# Protein abundance in mouse diaphragm muscle from wild-type and mdx mice [1-255 of 6120]

Diaphragm muscles were taken from 6-week-old male wild-type mice and mdx mice. Mdx mice lack functional dystrophin because of a spontaneous mutation in exon 23 of the Dmd gene, and they are the most widely used model of Duchenne muscular dystrophy. The diaphragm degenerates earlier and more severely than other muscles in this model. Samples from both genotypes are combined here to rank how much of each protein the tissue contains.

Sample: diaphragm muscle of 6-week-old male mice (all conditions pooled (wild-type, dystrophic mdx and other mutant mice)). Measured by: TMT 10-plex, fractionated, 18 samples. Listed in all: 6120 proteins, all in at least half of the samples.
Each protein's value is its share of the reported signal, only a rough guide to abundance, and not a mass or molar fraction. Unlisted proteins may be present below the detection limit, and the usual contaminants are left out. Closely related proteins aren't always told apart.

Myh1: 5.9%; Ttn: 2.9%; Acta1: 1.2%; Atp2a1: 0.93%; Myh7: 0.9%; Myh4: 0.77%; Plec: 0.69%; Actn2: 0.68%; Atp5f1a: 0.65%; Ckm: 0.64%; Tpm1: 0.63%; Tnnc2: 0.56%; Myh8: 0.52%; Flnc: 0.47%; Obscn: 0.45%; Myl1: 0.43%; Myom1: 0.39%; Tnni2: 0.38%; Aldoa: 0.37%.
Atp5f1b: 0.36%; Mb: 0.35%; Tpm2: 0.34%; Myh3: 0.33%; Myh9: 0.32%; Gapdh: 0.32%; Eno3: 0.32%; Pkm: 0.31%; Ryr1: 0.3%; Slc25a4: 0.29%; Aco2: 0.28%; Tnnt3: 0.28%; Sptan1: 0.27%; Pygm: 0.27%; Des: 0.26%; Sptbn1: 0.26%; Hsp90ab1: 0.24%; Pgam2: 0.24%; Actn3: 0.23%.
Mybpc2: 0.22%; Hspa8: 0.22%; Vdac1: 0.22%; Eno1: 0.21%; Ckmt2: 0.21%; Vim: 0.21%; Ogdh: 0.2%; Srl: 0.2%; Myom3: 0.19%; Hadha: 0.19%; Hspd1: 0.18%; Pgk1: 0.18%; Anxa6: 0.18%; Mdh2: 0.18%; Immt: 0.17%; Xirp2: 0.17%; Acaa2: 0.17%; Flna: 0.17%; Got2: 0.17%.
Hspa9: 0.17%; Tf: 0.16%; Pfkm: 0.16%; Fh: 0.16%; Naca: 0.16%; Idh2: 0.16%; Dync1h1: 0.16%; Sucla2: 0.15%; Atp1a2: 0.15%; Eef2: 0.15%; Tln1: 0.15%; Acadvl: 0.15%; Vcl: 0.15%; Nrap: 0.15%; Casq1: 0.15%; Lmna: 0.15%; Sptb: 0.14%; Myl2: 0.14%; Pvalb: 0.14%.
Fhl1: 0.14%; Atp2a2: 0.14%; C3: 0.14%; Acsl1: 0.14%; Tpm3: 0.14%; Ldha: 0.14%; Mdh1: 0.14%; Atp5f1c: 0.13%; Serpina1a: 0.13%; Ndufs1: 0.13%; Serpina3k: 0.13%; Vcp: 0.13%; Gpi: 0.13%; Myh11: 0.13%; Eef1a1: 0.13%; Fabp3: 0.13%; Hadhb: 0.13%; Ak1: 0.12%; Atp5pb: 0.12%.
Myh10: 0.12%; Tufm: 0.12%; Sdha: 0.12%; Tuba1a: 0.12%; Lama2: 0.12%; Hsp90b1: 0.12%; Cs: 0.12%; Pdhb: 0.12%; Dld: 0.12%; Dmd: 0.12%; Actn4: 0.12%; Hspa4: 0.12%; Rrbp1: 0.11%; Msn: 0.11%; Cmya5: 0.11%; Klhl41: 0.11%; Ywhae: 0.11%; Lrpprc: 0.11%; Acadl: 0.11%.
Hk2: 0.11%; Idh3a: 0.11%; Uqcrc1: 0.11%; Pgm1: 0.11%; Oxct1: 0.11%; Actg1/Actb: 0.11%; Hspa5: 0.11%; Bin1: 0.11%; Cltc: 0.11%; P4hb: 0.11%; Ldhb: 0.11%; Tubb4b: 0.11%; Macf1: 0.1%; Flnb: 0.1%; Ldb3: 0.1%; Etfa: 0.1%; Fabp4: 0.1%; Rps27a/Ubb/Ubc: 0.1%; Col12a1: 0.1%.
Atp5pd: 0.1%; Rtn4: 0.098%; Eprs1: 0.098%; Ndufv1: 0.097%; Nes: 0.096%; Dlat: 0.096%; Myoz1: 0.096%; Hspg2: 0.095%; Myot: 0.094%; Ndufs2: 0.094%; Pdha1: 0.094%; Ca3: 0.094%; Fbn1: 0.093%; Anxa2: 0.092%; Etfdh: 0.092%; Dst: 0.091%; Tpi1: 0.091%; Canx: 0.09%; Pzp: 0.089%.
Cox4i1: 0.087%; Nnt: 0.087%; Slc25a12: 0.087%; Ncl: 0.087%; Mug1: 0.087%; Calr: 0.086%; Tln2: 0.086%; Spta1: 0.086%; Uqcrc2: 0.085%; Opa1: 0.084%; Hist1h2bp/H2bc12/H2bc3/…: 0.084%; Casq2: 0.084%; Idh3g: 0.083%; Ndufa10: 0.083%; Lmnb1: 0.083%; Clip1: 0.083%; Sdhb: 0.083%; Map4: 0.082%; Iqgap1: 0.081%.
Vwa8: 0.081%; Cavin1: 0.081%; Ktn1: 0.081%; Speg: 0.081%; Tnni1: 0.08%; Fasn: 0.08%; Stip1: 0.08%; Tpr: 0.08%; Eif3a: 0.08%; Lgals1: 0.079%; Acat1: 0.078%; Acadm: 0.078%; Lamc1: 0.078%; Trim72: 0.078%; Cpt2: 0.078%; Pdia3: 0.077%; Eef1a2: 0.077%; Actn1: 0.076%; Uqcrfs1: 0.075%.
Lonp1: 0.075%; Ehd2: 0.075%; Tnnt1: 0.074%; Adss1: 0.074%; Lamb1: 0.073%; Kif5b: 0.072%; Synm: 0.072%; Letm1: 0.072%; H4c1: 0.071%; Etfb: 0.07%; Myl3: 0.07%; Pdlim5: 0.069%; Xirp1: 0.069%; Got1: 0.069%; Gdi2: 0.069%; Eea1: 0.069%; Ywhaz: 0.068%; Ugp2: 0.068%; Myh14: 0.068%.
Wdr1: 0.068%; Lcp1: 0.068%; Fga: 0.067%; Crat: 0.067%; Coq8a: 0.067%; Eif4g1: 0.066%; Ehbp1l1: 0.066%; Uba1: 0.066%; Cct8: 0.066%; Svil: 0.066%; Pcca: 0.066%; Hspb1: 0.065%; Phb2: 0.065%; Hdlbp: 0.065%; Aldh2: 0.064%; Ywhag: 0.064%; Unc45b: 0.064%; Bag3: 0.064%; Lrp1: 0.064%.
Calm3/Calm2/Calm1: 0.064%; Cd36: 0.063%; Eif4a1: 0.063%; Decr1: 0.063%; Calu: 0.063%; Fgb: 0.063%; Pdia4: 0.062%; Gpd1: 0.062%; Smyd1: 0.062%; Apoa1: 0.062%; Hadh: 0.062%; Cct2: 0.062%; Cpt1b: 0.061%; Ppp1r3a: 0.06%; Synpo2: 0.06%; Mvp: 0.06%; Prdx1: 0.06%; Npepps: 0.06%; Rps3: 0.06%.
Myo18a: 0.06%; Cacna2d1: 0.06%; Afg3l2: 0.06%; Ankrd2: 0.059%; Eci1: 0.059%; Slc25a3: 0.059%; Tnnc1: 0.059%; Aldh6a1: 0.059%.

The most abundant proteins are sarcomeric and calcium-handling components such as fast and slow myosin heavy chains, titin, skeletal actin and SERCA1. The embryonic and neonatal myosins Myh3 and Myh8 rank high, which fits the regenerating fibres expected in the dystrophic diaphragm. The 18 replicates come from only 11 mice (6 wild-type, 5 mdx), so some are repeat measurements of the same animals.